**Chloroform/methanol-soluble proteins of whole-grain common wheat cultivar Børsum (Triticum aestivum)**

Milled whole grain of Børsum, a hexaploid bread wheat grown in a Norwegian field trial, was defatted and then extracted with chloroform/methanol. This solvent recovers the CM proteins, a family of small seed proteins that includes the alpha-amylase/trypsin inhibitors (ATIs) implicated in non-celiac wheat sensitivity. Proteins in the extract were trypsin-digested and quantified label-free by LC-MS/MS.

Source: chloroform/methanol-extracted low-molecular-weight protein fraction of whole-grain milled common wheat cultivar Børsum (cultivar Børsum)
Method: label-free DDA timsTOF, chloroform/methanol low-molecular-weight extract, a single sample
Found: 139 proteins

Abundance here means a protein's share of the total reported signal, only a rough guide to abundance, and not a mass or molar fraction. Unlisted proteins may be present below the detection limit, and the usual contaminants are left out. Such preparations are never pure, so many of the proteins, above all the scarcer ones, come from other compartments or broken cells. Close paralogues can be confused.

rank	gene	accession	description	amount (ppm)
1	CFC21_055387	D2KFH1	Avenin-like a4	180000
2	P16851	P16851	Alpha-amylase/trypsin inhibitor CM2	180000
3	ATI	A0A1S6KXP9	Alpha amylase/trypsin inhibitor	180000
4	wtai-CM1	P16850	Alpha-amylase/trypsin inhibitor CM1	160000
5	CFC21_106665	A0A3B6T7X8	Bifunctional inhibitor/plant lipid transfer protein/seed storage helical domain-containing protein	44000
6	ltp7.1	P82900	Non-specific lipid-transfer protein 2G	37000
7	EMH2	Q08000	Em protein H2	32000
8	CFC21_106668	P0CZ09	Avenin-like a5	16000
9	A0A7D5MB62	A0A7D5MB62	Monomeric alpha-amylase inhibitor	15000
10	Q6UJY8	Q6UJY8	Globulin	11000
11	WDAI	A0A7H1K1T4	Dimeric alpha-amylase inhibitor	11000
12	TRITD_5Bv1G092570	P24296	Non-specific lipid-transfer protein	10000
13	CMx	A0A9R0S4Z5	Trypsin/alpha-amylase inhibitor	9000
14	CFC21_	P83207	Chymotrypsin inhibitor WCI	9000
15	PR4A	O64392	Wheatwin-1	7400
16	CFC21_095310	A0A3B6RB62	Bifunctional inhibitor/plant lipid transfer protein/seed storage helical domain-containing protein	7200
17	CFC21_008651	A0A3B5Z3G6	Uncharacterized protein	6300
18	CFC21_013433	A0A3B5ZZP8	Uncharacterized protein	5700
19	CFC21_061153	Q9S876	Non-specific lipid-transfer protein	3300
20	LOC123116966	A0A3B6LT59	SMP domain-containing protein	2900
21	P16159	P16159	Alpha-amylase/trypsin inhibitor CM16	2900
22	CFC21_051088	A0A3B6HRX1	SMP domain-containing protein	2700
23	CFC21_069590	A0A3B6LFC8	Thaumatin-like protein	2400
24	Q4U1A1	Q4U1A1	0.19 dimeric alpha-amylase inhibitor	2200
25	CFC21_010310	A0A3B5ZQP7	Bifunctional inhibitor/plant lipid transfer protein/seed storage helical domain-containing protein	2100
26	AVNLA	Q2A784	Avenin-like a1	2100
27	CFC21_060129	A0A8R7Q1I9	Thaumatin-like protein	2000
28	CFC21_099962	A0A3B6TZ71	Bifunctional inhibitor/plant lipid transfer protein/seed storage helical domain-containing protein	1700
29	TRITD_1Bv1G136050	A0A9R0VA66	Uncharacterized protein	1700
30	PINB	Q10464	Puroindoline-B	1500
31	CFC21_008121	O64394	Thioredoxin H-type	1500
32	TRITD_3Bv1G163260	A0A9R1QKV4	Phytocyanin domain-containing protein	1400
33	TRIUR3_11297	M7ZMS4	Endoglucanase	1400
34	TRITD_2Bv1G043230	A0A9R1PGE8	Superoxide dismutase	1300
35	TRITD_4Bv1G004760	A0A9R0W8G9	Cupin type-1 domain-containing protein	1300
36	CFC21_063274	A0A3B6JQP1	CM 17 protein	1300
37	CFC21_051222	A0A3B6HNN3	Cupin type-1 domain-containing protein	1300
38	CFC21_018109	P16347	Endogenous alpha-amylase/subtilisin inhibitor	1300
39	ltp7.1c	P82901	Non-specific lipid-transfer protein 2P	1300
40	TRIUR3_15929	M7ZQM3	Globulin-1 S allele	1300
41	TRITD_1Av1G002230	A0A9R0PK67	Prolamin	1200
42	lmw-gs	A0A0S2GJR8	Low-molecular-weight glutenin subunit group 3 type II	1200
43	CFC21_069377	A0A3B6KSH4	Beta-amylase	1200
44	TRITD_5Bv1G214030	A0A9R0XJR3	Cupin type-1 domain-containing protein	1100
45	TRITD_4Bv1G150270	A0A9R0T8L4	Bifunctional inhibitor/plant lipid transfer protein/seed storage helical domain-containing protein	1100
46	CFC21_063914	Q8S4P7	Thaumatin-like protein	1000
47	CFC21_012134	A0A3B5ZVX4	Uncharacterized protein	1000
48	A0A8R7P0U6	A0A8R7P0U6	Uncharacterized protein	990
49	TTHV	Q05806	Type-5 thionin	980
50	CFC21_024119	A0A3B6R8P8	Peroxidase	970
51	CFC21_062683	A0A3B6JM88	Cupin type-1 domain-containing protein	960
52	ltp142	Q5NE31	Non-specific lipid-transfer protein	950
53	ltp7.1b	A0A9R1ATY2	Type 2 non specific lipid transfer protein	940
54	CFC21_008540	A0A3B5Z3R9	Uncharacterized protein	890
55	TRITD_2Av1G213170	A0A9R1RA19	Large ribosomal subunit protein uL23 N-terminal domain-containing protein	880
56	AL	P0CZ05	Avenin-like b2	880
57	A0A8R7PCC7	A0A8R7PCC7	Bowman-Birk serine protease inhibitors family domain-containing protein	730
58	CFC21_096843	P84971	Defensin Tk-AMP-D4	700
59	CFC21_109876	A0A3B6TU18	SMP domain-containing protein	700
60	Gligamma	H9BFB6	Gamma gliadin	700
61	TRITD_1Bv1G135980	A0A9R0V7A3	Uncharacterized protein	690
62	TRIUR3_18140	M8A8P8	Heat shock cognate 70 kDa protein 4	650
63	CFC21_073917	A0A3B6LUV8	Cupin type-1 domain-containing protein	630
64	PDI	P52589	Protein disulfide-isomerase	620
65	CFC21_111859	A0A3B6TZD9	chitinase	620
66	TRITD_7Av1G276310	P40621	HMG1/2-like protein	600
67	ll936	B6UKP6	Gamma-gliadin	580
68	TRITD_1Av1G150980	A0A9R0UZM4	NAC-A/B domain-containing protein	580
69	CFC21_050980	A0A8R7Q7V3	Embryonic protein DC-8	570
70	CFC21_018857	A0A3B6B5W8	Uncharacterized protein	550
71	CFC21_041586	A0A9R1QL14	Uncharacterized protein	530
72	TRITD_2Av1G043630	A0A9R1R436	Peroxiredoxin	510
73	CFC21_084020	A0A3B6NTB1	Bifunctional inhibitor/plant lipid transfer protein/seed storage helical domain-containing protein	510
74	PR4B	O64393	Wheatwin-2	490
75	EM	P04568	Em protein	480
76	TRITD_5Av1G185030	A0A9R0U041	Knottin scorpion toxin-like domain-containing protein	480
77	TRITD_4Av1G067330	A0A9R0SAA2	Uncharacterized protein	460
78	CFC21_078876	A0A3B6MVI8	Knottin scorpion toxin-like domain-containing protein	450
79	TRITD_3Av1G169840	A0A9R0VLB5	Uncharacterized protein	440
80	CaM1-1D	W5A619	Calmodulin	420
81	A0A3B6JR20	A0A3B6JR20	Alpha-amylase tetrameric inhibitor subunit CM3	400
82	TRITD_4Bv1G004800	A0A9R0SSU9	Cupin type-1 domain-containing protein	400
83	PDF16	A0A9R0XEE3	Defensin	390
84	TRITD_2Av1G248570	A0A9R1P325	Uncharacterized protein	390
85	CFC21_066139	A0A9R0XAV6	Oil body-associated protein 1A	370
86	TRITD_4Bv1G049500	A0A9R0SYF3	Non-specific lipid-transfer protein	350
87	trig7	Q07810	rRNA N-glycosylase	340
88	TRITD_5Av1G227930	A0A9R0U478	Phytocyanin domain-containing protein	330
89	CFC21_058709	A0A3B6IX62	SMP domain-containing protein	330
90	CFC21_060132	A0A3B6JDG3	Cupin type-1 domain-containing protein	310
91	CFC21_050489	A0A3B6H6K7	Peroxidase	310
92	LEA1	Q03968	Late embryogenesis abundant protein, group 3	310
93	CFC21_043153	A0A8R7TZ72	Fructose-bisphosphate aldolase	300
94	TRITD_5Av1G203100	A0A9R0U0H1	SMP domain-containing protein	270
95	wamp-1.2	P85966	Antimicrobial peptide 1b	270
96	TRIUR3_09776	M7ZVX7	Non-specific lipid-transfer protein 2G	270
97	TRITD_6Bv1G204270	A0A9R1BEU0	Uncharacterized protein	260
98	TRITD_5Av1G006040	A0A9R0TED2	RRM domain-containing protein	250
99	CFC21_012926	H9XH65	Globulin 1	250
100	CFC21_051922	A0A3B6HUV4	Gamma-interferon-inducible lysosomal thiol reductase	250
101	ALP	P0CZ08	Avenin-like a3	250
102	CFC21_084962	W5G5Q1	Cytochrome b5 heme-binding domain-containing protein	230
103	TRITD_1Av1G218340	A0A9R0V3I2	Uncharacterized protein	220
104	TRITD_2Av1G026900	A0A9R1NK21	Ricin B lectin domain-containing protein	220
105	Gsp1B	A0A2I6EDX7	Grain softness protein 1B	220
106	TRIUR3_24891	M8A2L5	Uncharacterized protein	220
107	P09863	P09863	Bowman-Birk type proteinase inhibitor I-2B	210
108	TRITD_3Av1G181440	A0A9R0RMP9	Oil body-associated protein 2A	210
109	CFC21_099510	A0A3B6SLF2	Uncharacterized protein	210
110	CFC21_060131	A0A3B6JCJ8	Cupin type-1 domain-containing protein	200
111	CFC21_112124	A0A3B6UA76	Non-specific lipid-transfer protein	190
112	CFC21_052080	A0A8R7Q3I0	Uncharacterized protein	180
113	LTP3	Q84N29	Probable non-specific lipid-transfer protein 3	170
114	TRIUR3_34420	M7ZT29	Basic secretory protease	160
115	TRITD_7Av1G173010	A0A9R1BPR8	Uncharacterized protein	150
116	LOC123093119	A0A3B6ISM7	Cupin type-1 domain-containing protein	150
117	xiI	Q8H0K8	Xylanase inhibitor	150
118	glu	Q41553	High molecular weight glutenin subunit	140
119	TRITD_4Av1G200750	A0A9R0SKK8	RRM domain-containing protein	130
120	CFC21_054736	A0A3B6I0D2	ACB domain-containing protein	120
121	TRITD_4Av1G201430	A0A9R0W416	Cupin type-1 domain-containing protein	120
122	CFC21_068032	A0A8R7RD44	Bifunctional inhibitor/plant lipid transfer protein/seed storage helical domain-containing protein	120
123	PR-4	Q6DQK2	Barwin domain-containing protein	120
124	TRITD_4Bv1G105840	A0A9R0WD63	Cupin type-1 domain-containing protein	120
125	CFC21_046617	A0A3B6GTS5	Uncharacterized protein	110
126	CFC21_020496	A0A1D5UB33	Bifunctional inhibitor/plant lipid transfer protein/seed storage helical domain-containing protein	110
127	TRITD_1Bv1G194680	A0A9R0R4S8	Uncharacterized protein	110
128	TRITD_1Bv1G169680	A0A9R0R1P6	Non-specific lipid-transfer protein	100
129	THI1.3	P01543	Purothionin A-1	93
130	TRIUR3_32736	M7ZPC7	Heat shock cognate 70 kDa protein	91
131	LMW-i	P10386	Glutenin, low molecular weight subunit 1D1	67
132	V9HXE8	V9HXE8	Non-specific lipid-transfer protein	67
133	TRITD_3Av1G090810	A0A9R0RGG3	Cysteine proteinase inhibitor	64
134	TRITD_6Bv	A0A9R0YMF8	Cytosolic glyceraldehyde-3-phosphate dehydrogenase GAPDH	64
135	CFC21_110587	M8A8T7	Knottin scorpion toxin-like domain-containing protein	52
136	TRITD_4Bv1G120890	A0A9R0T5F1	VOC domain-containing protein	43
137	TRITD_1Av1G166280	A0A9R0QCJ5	Uncharacterized protein	39
138	TRITD_7Av1G008200	A0A9R0Z0R1	Bifunctional inhibitor/plant lipid transfer protein/seed storage helical domain-containing protein	36
139	TRITD_5Av1G240440	A0A9R0U2R9	Uncharacterized protein	28

Four entries dominate at similar levels: avenin-like a4 and the ATIs CM2, CM1 and a broad alpha-amylase/trypsin inhibitor group. Below them sit lipid-transfer proteins, Em protein and further inhibitor types such as dimeric and monomeric amylase inhibitors and the chymotrypsin inhibitor WCI. Because the extraction targets small amphipathic proteins, storage proteins such as gliadins and glutenins appear only at low levels.